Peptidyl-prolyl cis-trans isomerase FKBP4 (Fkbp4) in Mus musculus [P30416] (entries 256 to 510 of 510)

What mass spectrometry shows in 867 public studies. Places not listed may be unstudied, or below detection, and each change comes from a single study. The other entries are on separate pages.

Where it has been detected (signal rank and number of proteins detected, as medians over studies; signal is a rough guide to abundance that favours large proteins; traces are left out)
  pericytes [rank 1100 of 5000 (1 study)]
  brain [rank 1000 of 4400 (46 studies, middle half 770 to 1300)]
  hippocampus [rank 1000 of 4300 (41 studies, middle half 700 to 1300)]
  brown adipose tissue [rank 1000 of 4500 (10 studies, middle half 900 to 1100)]
  blood plasma [rank 760 of 2400 (1 study)]
  colon epithelium (Mus musculus with Citrobacter rodentium) [rank 1200 of 6300 (1 study)]
  cortical GFP-negative cells [rank 990 of 3900 (2 studies, 930 to 1000)]
  marginal zone B cells [rank 1100 of 4900 (1 study)]
  splenic marginal zone B cells [rank 1100 of 4900 (1 study)]
  bone marrow-derived macrophages [rank 1000 of 4300 (12 studies, middle half 830 to 1300)]
  muscle-tendon junction [rank 930 of 3400 (1 study)]
  spinal cord [rank 920 of 3300 (5 studies, 620 to 1000)]
  heart infarct border zone [rank 870 of 2900 (1 study)]
  3T3-L1 adipocytes [rank 880 of 3000 (1 study)]
  cerebral cortex [rank 1100 of 4500 (15 studies, middle half 710 to 1400)]
  mesangial cells [rank 970 of 3500 (1 study)]
  Hoxb8-derived macrophages [rank 1200 of 5100 (2 studies, 960 to 1400)]
  spinal cord macrophages [rank 1600 of 8400 (1 study)]
  lung neutrophils [rank 1100 of 4000 (2 studies)]
  paw skin [rank 1500 of 6900 (2 studies, 1400 to 1500)]
  forepaw [rank 1100 of 3500 (1 study)]
  C2C12 myotubes [rank 1100 of 3700 (4 studies, 680 to 1800)]
  adipose tissue [rank 1400 of 6500 (1 study)]
  corpus callosum [rank 1300 of 5100 (2 studies, 1100 to 1500)]
  rectus femoris muscle [rank 960 of 2700 (1 study)]
  liver endothelial cells [rank 1200 of 4100 (1 study)]
  aorta [rank 1200 of 4000 (4 studies, 910 to 1600)]
  alveolar macrophages [rank 1200 of 4000 (1 study)]
  frontal cortex [rank 1400 of 5400 (2 studies, 830 to 1900)]
  gonadal adipose tissue [rank 1500 of 6400 (1 study)]
  urine [rank 850 of 2000 (1 study)]
  medial prefrontal cortex [rank 940 of 2400 (1 study)]
  orthotopic ovarian tumor [rank 590 of 930 (1 study)]
  soleus muscle [rank 1300 of 4500 (6 studies, 520 to 2500)]
  tendon [rank 1200 of 3600 (1 study)]
  mast cells [rank 1600 of 6600 (1 study)]
  Hoxb8-derived neutrophils [rank 1200 of 3900 (1 study)]
  circle of Willis [rank 1200 of 4000 (1 study)]
  mixed forebrain culture [rank 1100 of 3300 (1 study)]
  intestinal crypts [rank 1200 of 3800 (2 studies, 860 to 1600)]
  nucleus accumbens [rank 1200 of 3400 (2 studies, 1000 to 1300)]
  kidney abscess (Mus musculus with Staphylococcus aureus) [rank 920 of 2100 (1 study)]
  visceral adipose tissue [rank 1600 of 6300 (2 studies, 1200 to 2100)]
  kidney cortex [rank 860 of 1700 (2 studies, 800 to 920)]
  skin [rank 1100 of 2700 (3 studies, 760 to 1100)]
  saliva [rank 1100 of 2700 (1 study)]
  glomerulus [rank 1400 of 4200 (5 studies, 650 to 1600)]
  suprachiasmatic nucleus [rank 830 of 1500 (1 study)]
  macrophages [rank 1600 of 5500 (2 studies, 1100 to 2100)]
  splenic red pulp macrophages [rank 1700 of 6400 (1 study)]
  tibialis anterior muscle [rank 1100 of 2400 (2 studies, 600 to 1500)]
  ileum (Mus musculus with Schistosoma mansoni) [rank 720 of 1100 (1 study)]
  hepatocytes [rank 1600 of 5300 (4 studies, 340 to 3000)]
  astrocytes [rank 1800 of 6800 (2 studies, 720 to 2900)]
  cortex [rank 1100 of 2500 (5 studies, 210 to 1400)]
  monocytic MDSCs [rank 960 of 1900 (1 study)]
  cornea [rank 760 of 1100 (1 study)]
  trachea [rank 820 of 1300 (1 study)]
  dentate gyrus granule cell layer [rank 1400 of 3700 (1 study)]
  nucleus pulposus [rank 1500 of 4300 (1 study)]
  kidney (Mus musculus with Mouse kidney parvovirus) [rank 1100 of 2100 (1 study)]
  splenic CD4+ T cells [rank 960 of 1700 (1 study)]
  primary hepatocytes [rank 1600 of 4900 (2 studies, 1000 to 2300)]
  bone marrow-derived dendritic cells [rank 1300 of 3200 (1 study)]
  subcutaneous white adipose tissue [rank 1900 of 6100 (3 studies, 1400 to 2400)]
  renal proximal tubule cells [rank 1100 of 2000 (1 study)]
  dentate gyrus [rank 1600 of 3800 (2 studies, 1100 to 2000)]
  aortic arch [rank 1100 of 1900 (2 studies, 900 to 1300)]
  motor cortex [rank 1200 of 2100 (1 study)]
  back skin dermis [rank 1100 of 1900 (1 study)]
  medial forebrain bundle [rank 990 of 1500 (1 study)]
  calvarial osteoblasts [rank 1800 of 4800 (1 study)]
  cecal submucosal edema [rank 1200 of 2100 (1 study)]
  cerebrospinal fluid [rank 1100 of 1800 (1 study)]
  skeletal muscle [rank 1600 of 3500 (12 studies, middle half 1400 to 1700)]
  subcutaneous adipose tissue [rank 2100 of 6200 (2 studies, 1800 to 2500)]
  superior mesenteric artery [rank 1500 of 2400 (1 study)]
  liver-recruited macrophages [rank 2000 of 4600 (1 study)]
  synovial fluid [rank 1300 of 2000 (1 study)]
  ear dermis [rank 1400 of 2000 (1 study)]
  gonadal white adipocytes [rank 2700 of 7600 (1 study)]
  pulmonary artery smooth muscle cells [rank 1500 of 2200 (1 study)]
  hippocampal CA pyramidal cell layer [rank 1900 of 3800 (1 study)]
  bone marrow-derived dendritic cells (Mus musculus with Murine coronavirus) [rank 1600 of 2600 (1 study)]
  quadriceps muscle [rank 1800 of 3100 (3 studies, 1000 to 2100)]
  gastrocnemius muscle [rank 1900 of 3100 (6 studies, 540 to 2000)]
  hippocampal graft (Homo sapiens with Mus musculus) [rank 3900 of 7600 (1 study)]
  mammary xenograft tumor (Homo sapiens with Mus musculus) [rank 4500 of 8100 (1 study)]

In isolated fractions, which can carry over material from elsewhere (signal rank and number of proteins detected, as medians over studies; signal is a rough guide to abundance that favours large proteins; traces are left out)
  MH-S cells, extracellular vesicles [rank 73 of 4300 (1 study)]
  embryonic stem cells, cytosol [rank 66 of 3300 (1 study)]
  stem cells, chromatin [rank 150 of 4300 (1 study)]
  epiblast stem cells, chromatin [rank 150 of 4000 (1 study)]
  mesothelial cells, cytosol [rank 170 of 4200 (1 study)]
  Tm1 cells, culture medium [rank 92 of 940 (1 study)]
  cancer-associated fibroblasts, culture medium [rank 180 of 3400 (1 study)]
  brain endothelial cells, extracellular vesicles [rank 230 of 4900 (1 study)]
  pancreas, soluble fraction [rank 210 of 4000 (1 study)]
  primary myoblasts, cytoplasm [rank 210 of 3800 (1 study)]
  Melan-a cells, culture medium [rank 100 of 850 (1 study)]
  early differentiated embryonic stem cells, chromatin [rank 260 of 4200 (1 study)]
  testis, 80S ribosomes [rank 150 of 1400 (1 study)]
  pancreatic cancer cells, culture medium [rank 220 of 2800 (1 study)]
  E0771 LM2 cells, plasma membrane [rank 240 of 3300 (1 study)]
  MIN6 cells, culture medium [rank 140 of 1100 (1 study)]
  retina photoreceptor segments, photoreceptor segments [rank 240 of 3000 (1 study)]
  retina outer nuclear layer, outer nuclear layer [rank 250 of 3200 (1 study)]
  embryonic stem cells, chromatin [rank 270 of 3500 (3 studies, 240 to 460)]
  C2C12 cells, cytoplasm [rank 400 of 6900 (1 study)]
  SCLC cells, extracellular vesicles [rank 230 of 2300 (1 study)]
  liver, post-nuclear supernatant [rank 330 of 3800 (1 study)]
  small intestinal epithelial cells, cytosol [rank 380 of 4900 (1 study)]
  embryonic fibroblasts, cytoplasm [rank 240 of 2000 (1 study)]
  lung, nuclear extract [rank 470 of 7400 (1 study)]
  heart left ventricle, soluble fraction [rank 340 of 3800 (1 study)]
  bone marrow, cytoplasm [rank 470 of 7300 (1 study)]
  Renca cells, extracellular vesicles [rank 160 of 840 (1 study)]
  lung, soluble fraction [rank 240 of 1900 (1 study)]
  cytotoxic T cells, culture medium [rank 190 of 1000 (1 study)]
  frontal cortex, synaptosomes [rank 330 of 3000 (1 study)]
  4T1 cells, extracellular vesicles [rank 200 of 1100 (1 study)]
  kidney, nuclear extract [rank 550 of 7200 (1 study)]
  liver, cytoplasm [rank 550 of 6600 (1 study)]
  RAW264.7 cells, culture medium [rank 180 of 680 (1 study)]
  liver, nuclear extract [rank 560 of 6500 (1 study)]
  Neuro-2a cells, soluble fraction [rank 260 of 1300 (1 study)]
  MC38 cells, culture medium [rank 310 of 1800 (1 study)]
  astrocytes, culture medium [rank 430 of 3400 (1 study)]
  hepatic stellate cells, cytosol [rank 420 of 3100 (1 study)]
  brain microvessels, microvascular fragments [rank 750 of 9100 (1 study)]
  hippocampus, cytosol [rank 730 of 7800 (1 study)]
  9091 pancreatic cancer cells, culture medium [rank 450 of 2700 (1 study)]
  cerebral cortex, cytosol [rank 790 of 8200 (1 study)]
  cortical cultures, culture medium (Mus musculus with Human alphaherpesvirus 1) [rank 470 of 2600 (1 study)]
  TKE2 cells, extracellular vesicles [rank 320 of 1200 (1 study)]
  8661 pancreatic cancer cells, culture medium [rank 490 of 2600 (1 study)]
  cortical neuron soma, soma [rank 740 of 5800 (1 study)]
  iKras PDAC cells, OOPS organic phase [rank 500 of 2600 (1 study)]
  heart, membranes [rank 680 of 4900 (1 study)]
  gastrocnemius muscle, soluble fraction [rank 640 of 4300 (1 study)]
  T-cell blasts, T-cell immunological synaptosomes [rank 570 of 3300 (1 study)]
  embryonic fibroblasts, culture medium [rank 470 of 2300 (2 studies, 300 to 650)]
  embryonic stem cells, nucleus [rank 650 of 4200 (3 studies, 200 to 1000)]
  Engelbreth-Holm-Swarm sarcoma, extracellular matrix [rank 420 of 1600 (1 study)]
  lung, extracellular vesicles [rank 620 of 3600 (1 study)]
  cortical cultures, culture medium [rank 510 of 2500 (1 study)]
  cortical neuron neurites, neurites [rank 700 of 4500 (1 study)]
  lung, insoluble fraction [rank 470 of 2000 (1 study)]
  primary hepatocytes, culture medium [rank 590 of 2900 (1 study)]
  brown adipose tissue, mitochondria [rank 730 of 4300 (1 study)]
  retina, membranes [rank 720 of 4200 (1 study)]
  T-cell blasts, exosomes [rank 630 of 3100 (1 study)]
  bone marrow neutrophils, neutrophil extracellular traps (Mus musculus with SFTS virus) [rank 730 of 4200 (1 study)]
  bone marrow neutrophils, neutrophil extracellular traps [rank 770 of 4600 (1 study)]
  RAW264.7 cells, phagosomes [rank 610 of 2800 (1 study)]
  embryonic stem cells, nuclear extract [rank 610 of 2700 (1 study)]
  brain, synaptic vesicles [rank 700 of 3100 (1 study)]
  cerebral cortex, synaptoneurosomes [rank 1200 of 8600 (1 study)]
  gonadal white adipocytes, culture medium [rank 1100 of 6900 (1 study)]
  hippocampus, synaptosomes [rank 990 of 5000 (3 studies, 940 to 1800)]
  embryonic fibroblasts, membranes [rank 880 of 3700 (1 study)]
  intestinal organoids, mitochondria [rank 770 of 2700 (1 study)]
  mesothelial cells, membranes [rank 1200 of 6000 (1 study)]
  GT1-7 cells, light organelle pellet [rank 920 of 3500 (1 study)]
  cerebral cortex, synaptosomes [rank 1300 of 6400 (2 studies, 960 to 1600)]
  GT1-7 cells, mitochondria [rank 990 of 3400 (1 study)]
  striatum, synaptosomes [rank 1700 of 7800 (1 study)]
  bone marrow, membranes [rank 1800 of 8500 (1 study)]
  pluripotent stem cells, chromatin [rank 1500 of 5600 (1 study)]
  inferior colliculus, synaptosome-enriched P2 fraction [rank 1400 of 4700 (1 study)]

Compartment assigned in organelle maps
  cytosol [E14TG2a cells, RAW264.7 cells]

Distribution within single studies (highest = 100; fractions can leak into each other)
  blastocyst 100, morula 45, germinal vesicle oocytes 36, 8-cell embryo 36, down to 2-cell embryo 28
  spleen 100, cerebellum 75, liver 63, kidney 60, down to skeletal muscle 38
  thymus 100, spleen 30, lung 11, kidney 8
  blastocyst 100, morula 69, 8-cell embryo 62, 4-cell embryo 59, down to late 1-cell embryo 49
  BV-2 cells 100, cultured microglia 38, microglia 27
  cerebellum 100, cerebral cortex 52, hippocampus 49
  small intestine 100, large intestine 63, heart 57, kidney 57, down to skeletal muscle 25
  dorsal root ganglion 100, dorsal spinal cord 64, sciatic nerve 52, paw skin 30
  fractions of neural stem cells: cytosol 100, whole 59, nucleus 13
  cerebellum 100, tectum 82, striatum 75, septum 70, down to frontal cortex 50

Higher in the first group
  LPS + IL-4 stimulation vs naive [primary B cells from mouse lymph nodes, activated in culture]: 1.8x (n=3)
  activated vs naive [primary B cells from mouse lymph nodes]: 2.1x (n=3)
  LPS and IL-4 (24 h) vs naive [CD19+ B cells sorted from lymph nodes of adult C57BL/6 mice]: 2.1x (n=3)
  anti-CD40 (40 h) vs naive [B cells purified from lymph nodes of adult C57BL/6 mice]: 1.6x (n=3)
  anti-CD40 + IL-4 (40 h) vs naive [B cells purified from lymph nodes of adult C57BL/6 mice]: 1.8x (n=3)
  anti-IgM (40 h) vs naive [B cells purified from lymph nodes of adult C57BL/6 mice]: 2.5x (n=3)
  anti-IgM + anti-CD40 (40 h) vs naive [B cells purified from lymph nodes of adult C57BL/6 mice]: 2.5x (n=3); this study has 2 more such comparisons
  blastocyst vs full-grown oocyte [blastocysts from C57BL/6J female x PWK/PhJ male mice, cultured in vitro from 8-cell embryos vs full-grown oocytes of C57BL/6J female mice]: 1.9x (n=2)
  PGN4.9 nanoadjuvant vs no nanoadjuvant, in IL-4-polarised macrophages [bone marrow-derived macrophages from C57BL/6 mice differentiated in culture with M-CSF]: 3.3x (n=3)
  Candida albicans infection (5 days) vs PBS injection [flow-sorted bone marrow neutrophils of adult mice]: 1.8x (n=3)
  sorafenib vs DMSO [C2C12 mouse myotubes]: 1.7x (n=3)
  24 h anti-CD3/CD28 activation vs resting, wild type [naive CD4 T cells sorted from lymph nodes of mice]: 2.7x (n=3)
  CD3/CD28 stimulation for 48 h vs not stimulated, Foxk1 knockout [CD8+ T cells from wild-type mice]: 1.6x (n=4)
  4 weeks high-fat diet then 4 weeks chow vs 8 weeks regular chow [epididymal visceral white adipose tissue of mice]: 2.2x (n=5)
  MYC-driven hepatocellular carcinoma (MYC on) vs normal liver (MYC off) [liver of LAP-tTA/tetO-MYC mice]: 3.3x (n=9)
  NRF1 knockout vs control [liver of adult C57BL/6 mice]: 3.2x (n=12)
  4 weeks vs 1 week of age [liver of C57BL/6J mice]: 1.6x (n=10)
  low arginine vs normal arginine medium, both with DMSO [mouse MBEC4 brain microvascular endothelial cells]: 1.5x (n=3)
  Ndufs4 knockout vs non-targeting control [allograft tumors of mouse melanoma cells grown in C57BL/6 mice]: 1.3x (n=4)
  obese-mouse adipocyte EVs (ultracentrifugation) vs vehicle [SILAC heavy-labelled mouse MIN6 insulinoma cells]: 1.5x (n=4)
  24 h activation with anti-CD3/CD28 vs resting, young mice [naive CD4+ T cells purified from spleens of mice]: 1.8x (n=3)
  24 h 2D culture of primary hepatocytes vs whole liver [primary hepatocytes isolated from liver of adult male C57BL/6NTac mice and 2D-cultured vs liver of adult male C57BL/6NTac mice]: 1.5x (n=8)
  corneal abrasion (18 h) vs basal, in Pax6+/+ mice [tears of adult female mice]: 2.3x (n=5)
  Pax6+/- mutant vs Pax6+/+ control, basal tears [tears of adult female mice]: 2x (n=5)

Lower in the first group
  quizartinib (24 h) vs untreated [mouse Ba/F3 cells expressing FLT3-ITD with the insertion in the juxtamembrane domain]: 1.5x (n=4)
  mTOR inhibitor (5 days) vs normal E4.5 [single pre-implantation mouse embryos]: 2x (n=4)
  Compound 27 Elovl1 inhibitor (7 days) vs vehicle [membrane fraction of bone marrow cells from INR leukemic mice co-cultured with bone marrow endothelial cells]: 1.7x (n=3)
  CYLD-deficient vs wild-type, day 3 of reprogramming [mouse embryonic fibroblasts and early iPSC colonies during reprogramming with Yamanaka factors]: 2.1x (n=3)
  CYLD-deficient vs wild-type, day 4 of reprogramming [mouse embryonic fibroblasts and early iPSC colonies during reprogramming with Yamanaka factors]: 1.9x (n=3)
  serum/LIF steady state vs 2iL ground state [mouse E14Tg2a embryonic stem cells]: 1.5x (n=3)
  COX10 knockout vs wild type [gastrocnemius muscle of adult male mice]: 1.7x (n=3)
  heterozygous Chchd10 mutant knock-in vs wild type [heart tissue of mice]: 1.3x (n=4)
  day 4 neutrophils vs day 0 progenitors, control cells [neutrophils differentiated from mouse Hoxb8 cells for 4 days vs mouse Hoxb8 cell-derived progenitors, before differentiation]: 3.7x (n=3)
  postnatal day 30 vs postnatal day 1, wild type [whole lenses of postnatal day 30 C57BL/6J mice vs whole lenses of postnatal day 1 C57BL/6J mice]: 1.3x (n=3)
  Apc/Smad4 intestinal cancer cachexia vs wild-type littermates, females [liver of C57BL/6N-background mice]: 1.7x (n=2)
  Apc/Smad4 intestinal cancer cachexia vs wild-type littermates, males [liver of C57BL/6N-background mice]: 1.4x (n=2)
  SEKI melanoma xenograft cachexia vs tumour-free controls, females [liver of BALB/c nude mice]: 2.1x (n=2)
  SEKI melanoma xenograft cachexia vs tumour-free controls, males [liver of BALB/c nude mice]: 1.6x (n=2)
  liver-specific Lonp1 knockout vs wild type [liver of mice]: 2.6x (n=3)
  32 °C vs 37 °C, both in 350 mOsm/l medium [quiescent primary lung fibroblasts from mice, grown to confluence in culture]: 1.5x (n=2)
  osmotic stress (sucrose 450 mosm/L, 24 h) vs control medium, both mock transfected [mouse embryonic fibroblast (MEF) cells]: 1.7x (n=5)
  osmotic stress (sucrose 450 mosm/L, 24 h) vs control medium, both Bpgm knockdown [mouse embryonic fibroblast (MEF) cells]: 1.5x (n=5)
  4F mini-oocytes (day 21) vs in vivo fully grown oocytes [oocyte-like cells (mini-oocytes) induced in culture from mouse embryonic stem cells vs fully grown oocytes collected from ovaries of mice]: 1.7x (n=3)
  P0 vs E17 [neocortex lysate of CD-1 mice]: 1.6x (n=3)
  postnatal day 15 vs day 10 [oocytes isolated from mouse ovaries]: 1.7x (n=6)
  ERK inhibitor (24 h) vs DMSO [primary myoblasts isolated from mouse gastrocnemius muscle and expanded in culture]: 1.8x (n=3)
  Mfn2 knockout vs control, at 8 weeks [YFP-high sorted Purkinje neurons of mice]: 1.5x (n=3)
  dietary restriction vs ad libitum feeding [small intestinal crypts of young mice]: 1.7x (n=4)
  zygotene vs leptotene spermatocytes [sorted male germ cells from mouse testis]: 1.7x (n=3)
  smooth muscle-specific LRP1 knockout vs wild type [superior mesenteric artery of 14-week-old mice]: 1.5x (n=4)
  high-fat diet in low responders vs control diet [visceral white adipose tissue of adult male C57BL/6 mice]: 1.7x (n=6)

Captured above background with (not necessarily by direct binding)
  wild-type bait pull-down vs control pull-down [affinity pull-downs from cultured mouse cells]: 17x (n=3)
  TUBA4A pull-down vs GFP alone [affinity pull-downs from cultured mouse cells]: 3.1x (n=8)
  Advillin-Cre TurboID vs Cre-negative control, both given biotin water [streptavidin pull-downs from L3-L5 dorsal root ganglia of adult mice fed biotin water]: quantified only in TurboID neurons (n=8)
  DPPA3-FLAG anti-FLAG pull-down vs control IgG [anti-FLAG pull-downs from formaldehyde-crosslinked doxycycline-inducible Dppa3-FLAG mouse embryonic stem cells]: 3.6x (n=3)
  anti-ESRRB IP vs control antibody IP, asynchronous cells [control-antibody and anti-ESRRB chromatin immunoprecipitates from crosslinked mouse E14 embryonic stem cells]: 7.7x (n=3)
  GR ChIP vs IgG ChIP, high-fat diet [anti-GR chromatin pull-downs from liver of mice on a high-fat diet vs anti-IgG chromatin pull-downs from liver of mice on a high-fat diet]: quantified only in HF GR (n=3)
  anti-ARGLU1 pull-down vs IgG, both dexamethasone-treated [RIME antibody pull-downs from mouse Neuro-2a cells]: 5.9x (n=2)
  APEX2-CCNF biotinylation with biotin-phenol vs without biotin-phenol [streptavidin pull-downs from mouse N2a cells stably expressing myc-APEX2-CCNF]: 3.8x (n=3)

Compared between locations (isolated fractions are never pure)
  MoVes vs large EVs [extracellular vesicles from mouse 4T1 breast cancer cells]: 1.6x lower (n=3)
  brain capillary fraction vs whole brain lysate [Mus musculus]: 4.7x lower (n=4)
  cerebellum vs frontal cortex [Mus musculus]: 1.9x higher (n=8)
  GFP-positive interneurons vs GFP-negative cells, both from sham mice [Mus musculus]: 3x higher (n=6)
  GFP-positive interneurons vs GFP-negative cells, both sham [Mus musculus]: 1.7x higher (n=6)
  dentate gyrus granule cells vs CA pyramidal cells [Mus musculus]: 1.9x higher (n=2)
  dorsal spinal cord vs dorsal root ganglia [Mus musculus]: 1.6x lower (n=6)
  left atrium vs left ventricle [heart tissue of mice]: 1.7x lower (n=3)
  liver vs brain [Mus musculus]: 1.5x higher (n=2)
  lung vs liver, ZT10 [Mus musculus nuclear extract]: 1.8x lower (n=3)
  nucleus vs whole cell input [mouse neural stem cells]: 4.7x lower (n=4)
  nucleus vs cytosol [mouse neural stem cells]: 8x lower (n=4)
  preCFU-E vs preMegE, both wild type [Mus musculus]: 1.6x higher (n=3)
  telencephalon vs cerebellum [Mus musculus]: 1.7x lower (n=4)
  thymus vs spleen [Mus musculus]: 2.8x higher (n=3)

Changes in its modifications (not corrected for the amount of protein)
  S452 phosphorylation (P30416): 6 h of epiblast-like cell induction vs untreated [mouse embryonic stem cells (E14TG2a) differentiated towards epiblast-like cells]: quantified only in 6 h (n=4)